TFG2 Transcription initiation factor IIF subunit beta in Saccharomyces cerevisiae

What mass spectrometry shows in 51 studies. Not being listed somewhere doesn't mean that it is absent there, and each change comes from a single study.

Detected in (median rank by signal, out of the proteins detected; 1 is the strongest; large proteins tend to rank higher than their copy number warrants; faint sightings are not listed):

- cultured cells  no. 1700 of 3600 (49 studies, middle half 1100 to 2200)

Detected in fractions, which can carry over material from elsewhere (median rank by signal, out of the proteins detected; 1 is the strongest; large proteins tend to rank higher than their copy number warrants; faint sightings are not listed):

- cultured cells, chromatin  no. 900 of 4300 (2 studies, 720 to 1100)

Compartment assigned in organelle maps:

- nucleus  yeast cells

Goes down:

- Zeocin vs untreated, in wild-type cells — chromatin fraction of alpha-factor G1-arrested Saccharomyces cerevisiae cells — 2x (n=3)

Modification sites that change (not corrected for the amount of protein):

- S28 phosphorylation (P41896): starvation vs exponential growth — Saccharomyces cerevisiae BY4741 cells — 1.7x higher (n=2)
- S34 phosphorylation (P41896): starvation vs exponential growth — Saccharomyces cerevisiae BY4741 cells — 1.6x higher (n=2)